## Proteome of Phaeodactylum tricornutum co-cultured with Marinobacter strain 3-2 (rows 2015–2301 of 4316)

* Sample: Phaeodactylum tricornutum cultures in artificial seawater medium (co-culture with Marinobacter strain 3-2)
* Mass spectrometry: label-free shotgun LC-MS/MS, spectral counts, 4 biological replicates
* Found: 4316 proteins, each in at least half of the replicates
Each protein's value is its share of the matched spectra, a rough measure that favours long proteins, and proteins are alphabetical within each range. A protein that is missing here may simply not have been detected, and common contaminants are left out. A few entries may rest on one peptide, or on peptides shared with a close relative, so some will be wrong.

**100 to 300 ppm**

| gene or accession | protein | matched species |
| --- | --- | --- |
| 2785629145 | Ga0264245_0418 peptidoglycan-associated lipoprotein | Marinobacter sp. |
| 2785630188 | Ga0264245_1461 L-leucine-binding protein /L-isoleucine-binding protein /L-valine-binding protein | Marinobacter sp. |
| 2785630713 | Ga0264245_1986 4-aminobutyrate aminotransferase/(S)-3-amino-2-methylpropionate transaminase | Marinobacter sp. |
| ADY18510.1 | ATPase subunit 6 (mitochondrion) | Phaeodactylum tricornutum |
| AOX1 | Acyl-coenzyme A oxidase {ECO:0000256 |  |
| CRTISO4 | Carotenoid isomerase {ECO:0000313 |  |
| petD | Cytochrome b6-f complex subunit 4 | Phaeodactylum tricornutum |
| Phatr3_EG00940.p1 |  |  |
| Phatr3_EG01208.p1 |  |  |
| Phatr3_EG01481.p1 |  |  |
| Phatr3_EG01881.p1 |  |  |
| Phatr3_EG02098.p1 | Predicted protein {ECO:0000313 |  |
| Phatr3_EG02115.p1 |  |  |
| Phatr3_EG02181.p1 | Predicted protein {ECO:0000313 |  |
| Phatr3_EG02287.p1 | Predicted protein {ECO:0000313 |  |
| Phatr3_EG02295.p1 | Predicted protein {ECO:0000313 |  |
| Phatr3_EG02345.p1 | Predicted protein {ECO:0000313 |  |
| Phatr3_EG02355.p1 | Predicted protein {ECO:0000313 |  |
| Phatr3_EG02635.p1 | Predicted protein {ECO:0000313 |  |
| Phatr3_J10532.p1 | Predicted protein {ECO:0000313 |  |
| Phatr3_J10567.p1 | Predicted protein {ECO:0000313 |  |
| Phatr3_J11144.p1 | Predicted protein {ECO:0000313 |  |
| Phatr3_J11313.p1 | Predicted protein {ECO:0000313 |  |
| Phatr3_J12095.p1 |  |  |
| Phatr3_J12238.p1 | Predicted protein {ECO:0000313 |  |
| Phatr3_J13078.p1 | Predicted protein {ECO:0000313 |  |
| Phatr3_J1358.p1 | Predicted protein {ECO:0000313 |  |
| Phatr3_J14713.p1 | Predicted protein {ECO:0000313 |  |
| Phatr3_J15399.p1 | Predicted protein {ECO:0000313 |  |
| Phatr3_J16499.p1 | Predicted protein {ECO:0000313 |  |
| Phatr3_J16787.p1 | Predicted protein {ECO:0000313 |  |
| Phatr3_J25183.p1 | Predicted protein {ECO:0000313 |  |
| Phatr3_J25217.p1 | Predicted protein {ECO:0000313 |  |
| Phatr3_J28245.p1 | Chloride channel protein {ECO:0000256 |  |
| Phatr3_J29502.p1 |  |  |
| Phatr3_J30334.p1 |  |  |
| Phatr3_J30615.p1 | Peptidyl-prolyl cis-trans isomerase {ECO:0000256 |  |
| Phatr3_J31665.p1 | Predicted protein {ECO:0000313 |  |
| Phatr3_J31718.p1 | Inosine-5'-monophosphate dehydrogenase {ECO:0000256 |  |
| Phatr3_J31973.p1 | Predicted protein {ECO:0000313 |  |
| Phatr3_J3267.p1 | Predicted protein {ECO:0000313 |  |
| Phatr3_J34014.p1 | Predicted protein {ECO:0000313 |  |
| Phatr3_J35156.p1 | Predicted protein {ECO:0000313 |  |
| Phatr3_J3527.p1 |  |  |
| Phatr3_J35416.p1 | Predicted protein {ECO:0000313 |  |
| Phatr3_J35973.p1 | Predicted protein {ECO:0000313 |  |
| Phatr3_J36420.p1 | Predicted protein {ECO:0000313 |  |
| Phatr3_J36641.p1 | Predicted protein {ECO:0000313 |  |
| Phatr3_J37093.p1 | Predicted protein {ECO:0000313 |  |
| Phatr3_J37671.p1 | Predicted protein {ECO:0000313 |  |
| Phatr3_J37793.p1 | Predicted protein {ECO:0000313 |  |
| Phatr3_J38280.p1 | Predicted protein {ECO:0000313 |  |
| Phatr3_J40154.p1 | Ubiquitin carboxyl-terminal hydrolase {ECO:0000256 |  |
| Phatr3_J40200.p1 | Predicted protein {ECO:0000313 |  |
| Phatr3_J40656.p1 | Predicted protein {ECO:0000313 |  |
| Phatr3_J42129.p1 | Predicted protein {ECO:0000313 |  |
| Phatr3_J42373.p1 | Predicted protein {ECO:0000313 |  |
| Phatr3_J42781.p1 | Predicted protein {ECO:0000313 |  |
| Phatr3_J43509.p1 | Predicted protein {ECO:0000313 |  |
| Phatr3_J43743.p1 | Predicted protein {ECO:0000313 |  |
| Phatr3_J44347.p1 | Predicted protein {ECO:0000313 |  |
| Phatr3_J44360.p1 | Predicted protein {ECO:0000313 |  |
| Phatr3_J44400.p1 | Predicted protein {ECO:0000313 |  |
| Phatr3_J44450.p1 | Predicted protein {ECO:0000313 |  |
| Phatr3_J44609.p1 | Predicted protein {ECO:0000313 |  |
| Phatr3_J45148.p1 | Predicted protein {ECO:0000313 |  |
| Phatr3_J45153.p1 | Predicted protein {ECO:0000313 |  |
| Phatr3_J45205.p1 | Predicted protein {ECO:0000313 |  |
| Phatr3_J45215.p1 | Predicted protein {ECO:0000313 |  |
| Phatr3_J45332.p1 | Predicted protein {ECO:0000313 |  |
| Phatr3_J46173.p1 | Predicted protein {ECO:0000313 |  |
| Phatr3_J46215.p1 | Predicted protein {ECO:0000313 |  |
| Phatr3_J46625.p1 | Predicted protein {ECO:0000313 |  |
| Phatr3_J46694.p1 | Predicted protein {ECO:0000313 |  |
| Phatr3_J46707.p1 | Predicted protein {ECO:0000313 |  |
| Phatr3_J46858.p1 | Predicted protein {ECO:0000313 |  |
| Phatr3_J47141.p1 | Predicted protein {ECO:0000313 |  |
| Phatr3_J47341.p1 | Predicted protein {ECO:0000313 |  |
| Phatr3_J47546.p1 | Predicted protein {ECO:0000313 |  |
| Phatr3_J48042.p1 | Predicted protein {ECO:0000313 |  |
| Phatr3_J48511.p1 | Predicted protein {ECO:0000313 |  |
| Phatr3_J49037.p1 | Predicted protein {ECO:0000313 |  |
| Phatr3_J49437.p1 | Nucleoside-diphosphate-sugar epimerases-like protein {ECO:0000313 |  |
| Phatr3_J49857.p1 | Predicted protein {ECO:0000313 |  |
| Phatr3_J49871.p1 | Predicted protein {ECO:0000313 |  |
| Phatr3_J50136.p1 | Predicted protein {ECO:0000313 |  |
| Phatr3_J50397.p1 | Predicted protein {ECO:0000313 |  |
| Phatr3_J51277.p1 | Predicted protein {ECO:0000313 |  |
| Phatr3_J52200.p1 | Predicted protein {ECO:0000313 |  |
| Phatr3_J55010.p1 | Predicted protein {ECO:0000313 |  |
| Phatr3_J8770.p1 | Predicted protein {ECO:0000313 |  |
| Phatr3_J9246.p1 | Predicted protein {ECO:0000313 |  |
| RAB1B | Predicted protein {ECO:0000313 |  |
| rpoC2 | DNA-directed RNA polymerase subunit beta'' | Phaeodactylum tricornutum |
| rps20 | Small ribosomal subunit protein bS20c | Phaeodactylum tricornutum |

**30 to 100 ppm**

| id | protein | organism |
| --- | --- | --- |
| 2785629616 | Ga0264245_0889 protease FtsH subunit HflK | Marinobacter sp. |
| 2785630178 | Ga0264245_1451 porin-like protein | Marinobacter sp. |
| 2785630334 | Ga0264245_1607 L-lactate dehydrogenase complex protein LldE | Marinobacter sp. |
| 2785631020 | Ga0264245_2293 putative cold-shock DNA-binding protein | Marinobacter sp. |
| 2785631903 | Ga0264245_3176 acetyl-coenzyme A synthetase | Marinobacter sp. |
| ADY18515.1 | ribosomal protein S4 (mitochondrion) | Phaeodactylum tricornutum |
| ATPASE2-3A | P3A, P type ATPase {ECO:0000313 |  |
| CPD3 | Class II CPD photolyase {ECO:0000313 |  |
| CRTISO3 | Carotenoid isomerase {ECO:0000313 |  |
| DPM1 | Dolichyl-phosphate mannosyltransferase {ECO:0000313 |  |
| GLO_2 | Glyoxalase {ECO:0000313 |  |
| H2A-M1 | Histone H2A {ECO:0000256 |  |
| HEMD | Uroporphyrinogen-iii synthase {ECO:0000313 |  |
| HEME_1 | Uroporphyrinogen decarboxylase {ECO:0000256 |  |
| HUFD1 | Predicted protein {ECO:0000313 |  |
| MOB1 | Predicted protein {ECO:0000313 |  |
| MYOC3 | Myosin G {ECO:0000313 |  |
| NRPS | Non ribosomal peptide synthase {ECO:0000313 |  |
| Phatr3_draftJ1048.p1 |  |  |
| Phatr3_draftJ1628.p1 | Predicted protein {ECO:0000313 |  |
| Phatr3_draftJ1639.p1 | Predicted protein {ECO:0000313 |  |
| Phatr3_EG00215.p1 |  |  |
| Phatr3_EG00397.p1 |  |  |
| Phatr3_EG00408.p1 |  |  |
| Phatr3_EG00849.p1 |  |  |
| Phatr3_EG01046.p1 |  |  |
| Phatr3_EG01052.p1 |  |  |
| Phatr3_EG01077.p1 |  |  |
| Phatr3_EG01333.p1 |  |  |
| Phatr3_EG01486.p1 |  |  |
| Phatr3_EG01641.p1 |  |  |
| Phatr3_EG01926.p1 | Predicted protein {ECO:0000313 |  |
| Phatr3_EG01957.p1 |  |  |
| Phatr3_EG01987.p1 |  |  |
| Phatr3_EG02166.p1 |  |  |
| Phatr3_EG02217.p1 | Predicted protein {ECO:0000313 |  |
| Phatr3_EG02253.p1 | Predicted protein {ECO:0000313 |  |
| Phatr3_EG02272.p1 | Predicted protein {ECO:0000313 |  |
| Phatr3_EG02352.p1 | Predicted protein {ECO:0000313 |  |
| Phatr3_EG02444.p1 | Predicted protein {ECO:0000313 |  |
| Phatr3_EG02533.p1 | Predicted protein {ECO:0000313 |  |
| Phatr3_EG02614.p1 | Predicted protein {ECO:0000313 |  |
| Phatr3_J10583.p1 | Predicted protein {ECO:0000313 |  |
| Phatr3_J10666.p1 | Predicted protein {ECO:0000313 |  |
| Phatr3_J10893.p1 | Predicted protein {ECO:0000313 |  |
| Phatr3_J11953.p1 | Predicted protein {ECO:0000313 |  |
| Phatr3_J12028.p1 |  |  |
| Phatr3_J12172.p1 | Predicted protein {ECO:0000313 |  |
| Phatr3_J12313.p1 | Beta-xylosidase {ECO:0000313 |  |
| Phatr3_J12969.p1 | Predicted protein {ECO:0000313 |  |
| Phatr3_J13169.p1 |  |  |
| Phatr3_J13791.p1 | Predicted protein {ECO:0000313 |  |
| Phatr3_J15019.p1 | Predicted protein {ECO:0000313 |  |
| Phatr3_J15083.p1 | Predicted protein {ECO:0000313 |  |
| Phatr3_J15145.p1 |  |  |
| Phatr3_J15536.p1 | Predicted protein {ECO:0000313 |  |
| Phatr3_J15688.p1 | Predicted protein {ECO:0000313 |  |
| Phatr3_J15709.p1 | Predicted protein {ECO:0000313 |  |
| Phatr3_J1784.p1 | Predicted protein {ECO:0000313 |  |
| Phatr3_J18345.p1 | Predicted protein {ECO:0000313 |  |
| Phatr3_J18404.p1 | Predicted protein {ECO:0000313 |  |
| Phatr3_J18808.p1 | Predicted protein {ECO:0000313 |  |
| Phatr3_J20308.p1 | Predicted protein {ECO:0000313 |  |
| Phatr3_J20857.p1 | Predicted protein {ECO:0000313 |  |
| Phatr3_J21135.p1 | Predicted protein {ECO:0000313 |  |
| Phatr3_J21290.p1 | Predicted protein {ECO:0000313 |  |
| Phatr3_J21744.p1 | Predicted protein {ECO:0000313 |  |
| Phatr3_J22113.p1 |  |  |
| Phatr3_J23748.p1 | Predicted protein {ECO:0000313 |  |
| Phatr3_J25521.p1 | Predicted protein {ECO:0000313 |  |
| Phatr3_J27659.p1 | Predicted protein {ECO:0000313 |  |
| Phatr3_J28730.p1 | Predicted protein {ECO:0000313 |  |
| Phatr3_J28743.p1 | Predicted protein {ECO:0000313 |  |
| Phatr3_J30446.p1 | T-complex protein 1 subunit delta {ECO:0000256 |  |
| Phatr3_J31147.p1 |  |  |
| Phatr3_J31827.p1 | Predicted protein {ECO:0000313 |  |
| Phatr3_J31834.p1 | Predicted protein {ECO:0000313 |  |
| Phatr3_J32132.p1 | Predicted protein {ECO:0000313 |  |
| Phatr3_J32198.p1 |  |  |
| Phatr3_J32237.p1 | Predicted protein {ECO:0000313 |  |
| Phatr3_J32272.p1 |  |  |
| Phatr3_J32316.p1 | Predicted protein {ECO:0000313 |  |
| Phatr3_J32531.p1 | Predicted protein {ECO:0000313 |  |
| Phatr3_J33400.p1 | Predicted protein {ECO:0000313 |  |
| Phatr3_J33525.p1 | Predicted protein {ECO:0000313 |  |
| Phatr3_J33543.p1 | Predicted protein {ECO:0000313 |  |
| Phatr3_J34505.p1 | Predicted protein {ECO:0000313 |  |
| Phatr3_J35224.p1 | Predicted protein {ECO:0000313 |  |
| Phatr3_J35566.p1 | Predicted protein {ECO:0000313 |  |
| Phatr3_J36080.p1 | Predicted protein {ECO:0000313 |  |
| Phatr3_J37608.p1 | Predicted protein {ECO:0000313 |  |
| Phatr3_J38009.p1 | Predicted protein {ECO:0000313 |  |
| Phatr3_J38085.p1 | Predicted protein {ECO:0000313 |  |
| Phatr3_J38166.p1 | Predicted protein {ECO:0000313 |  |
| Phatr3_J38736.p1 | Predicted protein {ECO:0000313 |  |
| Phatr3_J38929.p1 | Predicted protein {ECO:0000313 |  |
| Phatr3_J38930.p1 | Predicted protein {ECO:0000313 |  |
| Phatr3_J39714.p1 | Predicted protein {ECO:0000313 |  |
| Phatr3_J40052.p1 |  |  |
| Phatr3_J4074.p1 |  |  |
| Phatr3_J4227.p1 | Predicted protein {ECO:0000313 |  |
| Phatr3_J42675.p1 | Predicted protein {ECO:0000313 |  |
| Phatr3_J42677.p1 | Predicted protein {ECO:0000313 |  |
| Phatr3_J42980.p1 | Predicted protein {ECO:0000313 |  |
| Phatr3_J43013.p1 | Predicted protein {ECO:0000313 |  |
| Phatr3_J43018.p1 | NADPH:adrenodoxin oxidoreductase, mitochondrial {ECO:0000256 |  |
| Phatr3_J43038.p1 | Predicted protein {ECO:0000313 |  |
| Phatr3_J43143.p1 |  |  |
| Phatr3_J43215.p1 | Predicted protein {ECO:0000313 |  |
| Phatr3_J43277.p1 | Probable chorismate mutase {ECO:0000313 |  |
| Phatr3_J43285.p1 | Predicted protein {ECO:0000313 |  |
| Phatr3_J43309.p1 | Predicted protein {ECO:0000313 |  |
| Phatr3_J43348.p1 | Predicted protein {ECO:0000313 |  |
| Phatr3_J43490.p1 | Predicted protein {ECO:0000313 |  |
| Phatr3_J43532.p1 | Predicted protein {ECO:0000313 |  |
| Phatr3_J43697.p1 | Branched-chain-amino-acid aminotransferase {ECO:0000256 |  |
| Phatr3_J43891.p1 | Predicted protein {ECO:0000313 |  |
| Phatr3_J43911.p1 | Predicted protein {ECO:0000313 |  |
| Phatr3_J44024.p1 | Predicted protein {ECO:0000313 |  |
| Phatr3_J44086.p1 | Predicted protein {ECO:0000313 |  |
| Phatr3_J44287.p1 | Predicted protein {ECO:0000313 |  |
| Phatr3_J44401.p1 | Predicted protein {ECO:0000313 |  |
| Phatr3_J44512.p1 | Predicted protein {ECO:0000313 |  |
| Phatr3_J44584.p1 | Predicted protein {ECO:0000313 |  |
| Phatr3_J44592.p1 | Predicted protein {ECO:0000313 |  |
| Phatr3_J44673.p1 | Predicted protein {ECO:0000313 |  |
| Phatr3_J44679.p1 | Predicted protein {ECO:0000313 |  |
| Phatr3_J44806.p1 | Predicted protein {ECO:0000313 |  |
| Phatr3_J44934.p1 | Predicted protein {ECO:0000313 |  |
| Phatr3_J44936.p1 | Predicted protein {ECO:0000313 |  |
| Phatr3_J45124.p1 | Predicted protein {ECO:0000313 |  |
| Phatr3_J45140.p1 | Predicted protein {ECO:0000313 |  |
| Phatr3_J45240.p1 | Predicted protein {ECO:0000313 |  |
| Phatr3_J45340.p1 | Predicted protein {ECO:0000313 |  |
| Phatr3_J45513.p1 | Predicted protein {ECO:0000313 |  |
| Phatr3_J45722.p1 | Predicted protein {ECO:0000313 |  |
| Phatr3_J45777.p1 | Predicted protein {ECO:0000313 |  |
| Phatr3_J45848.p1 | Predicted protein {ECO:0000313 |  |
| Phatr3_J45880.p1 | Predicted protein {ECO:0000313 |  |
| Phatr3_J45899.p1 | Predicted protein {ECO:0000313 |  |
| Phatr3_J46210.p1 | Predicted protein {ECO:0000313 |  |
| Phatr3_J46289.p1 | Predicted protein {ECO:0000313 |  |
| Phatr3_J46321.p1 | Predicted protein {ECO:0000313 |  |
| Phatr3_J46389.p1 |  |  |
| Phatr3_J46699.p1 | Predicted protein {ECO:0000313 |  |
| Phatr3_J46728.p1 | Predicted protein {ECO:0000313 |  |
| Phatr3_J46950.p1 | Predicted protein {ECO:0000313 |  |
| Phatr3_J47145.p1 |  |  |
| Phatr3_J47263.p1 | Predicted protein {ECO:0000313 |  |
| Phatr3_J47363.p1 | Predicted protein {ECO:0000313 |  |
| Phatr3_J47430.p1 | Predicted protein {ECO:0000313 |  |
| Phatr3_J47449.p1 | Predicted protein {ECO:0000313 |  |
| Phatr3_J47783.p1 | Predicted protein {ECO:0000313 |  |
| Phatr3_J47833.p1 | Predicted protein {ECO:0000313 |  |
| Phatr3_J47852.p1 | Predicted protein {ECO:0000313 |  |
| Phatr3_J47874.p1 | Predicted protein {ECO:0000313 |  |
| Phatr3_J47883.p1 | Predicted protein {ECO:0000313 |  |
| Phatr3_J47890.p1 | Predicted protein {ECO:0000313 |  |
| Phatr3_J48203.p1 | Predicted protein {ECO:0000313 |  |
| Phatr3_J48208.p1 | Predicted protein {ECO:0000313 |  |
| Phatr3_J48519.p1 | Predicted protein {ECO:0000313 |  |
| Phatr3_J48613.p1 | Predicted protein {ECO:0000313 |  |
| Phatr3_J48766.p1 | Predicted protein {ECO:0000313 |  |
| Phatr3_J49075.p1 | Predicted protein {ECO:0000313 |  |
| Phatr3_J49158.p1 | Predicted protein {ECO:0000313 |  |
| Phatr3_J49297.p1 | Predicted protein {ECO:0000313 |  |
| Phatr3_J49552.p1 | Predicted protein {ECO:0000313 |  |
| Phatr3_J4956.p1 | Predicted protein {ECO:0000313 |  |
| Phatr3_J49656.p1 | Predicted protein {ECO:0000313 |  |
| Phatr3_J49738.p1 | Predicted protein {ECO:0000313 |  |
| Phatr3_J50072.p1 | Predicted protein {ECO:0000313 |  |
| Phatr3_J50463.p1 | Predicted protein {ECO:0000313 |  |
| Phatr3_J50493.p1 | Predicted protein {ECO:0000313 |  |
| Phatr3_J50498.p1 | Predicted protein {ECO:0000313 |  |
| Phatr3_J50806.p1 | Predicted protein {ECO:0000313 |  |
| Phatr3_J5099.p1 | Predicted protein {ECO:0000313 |  |
| Phatr3_J51280.p1 | Predicted protein {ECO:0000313 |  |
| Phatr3_J51560.p1 | Short-chain dehydrogenase/reductase {ECO:0000313 |  |
| Phatr3_J51757.p1 | Cytochrome P450 {ECO:0000313 |  |
| Phatr3_J54855.p1 | Predicted protein {ECO:0000313 |  |
| Phatr3_J7426.p1 | Predicted protein {ECO:0000313 |  |
| Phatr3_J7801.p1 |  |  |
| Phatr3_J7876.p1 | Peptidyl-prolyl cis-trans isomerase {ECO:0000256 |  |
| Phatr3_J8596.p1 | Predicted protein {ECO:0000313 |  |
| Phatr3_J8990.p1 | Predicted protein {ECO:0000313 |  |
| Phatr3_J9161.p1 | Predicted protein {ECO:0000313 |  |
| Phatr3_J9342.p1 | Predicted protein {ECO:0000313 |  |
| PSY | Phytoene synthase {ECO:0000313 |  |
| RFK | Riboflavin kinase {ECO:0000313 |  |
| rps10 | Small ribosomal subunit protein uS10c | Phaeodactylum tricornutum |
| SUFS | Cysteine desulfurase for iron-sulfur cluster formation suf {ECO:0000313 |  |
| UNC84/SAD1 | Sad1 and UNC84 domain containing {ECO:0000313 |  |